== dnc-4, DyNactin Complex component, Caenorhabditis elegans ==

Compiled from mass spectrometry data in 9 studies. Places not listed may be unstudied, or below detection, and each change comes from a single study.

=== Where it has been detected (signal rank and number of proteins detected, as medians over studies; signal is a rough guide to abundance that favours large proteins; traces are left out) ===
- young adult  no. 2900 of 5200 (2 studies, 2600 to 3200)
- whole organism  no. 3400 of 5300 (1 study)
- whole body  no. 3400 of 5200 (2 studies, 3300 to 3500)
- whole animal  no. 3400 of 5000 (3 studies, 2500 to 3500)

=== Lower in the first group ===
- soluble fraction of lysate from non-synchronized hsp-17 deletion Caenorhabditis elegans heated at 37 °C; added Sip1 vs no added chaperone: 1.7x (n=4)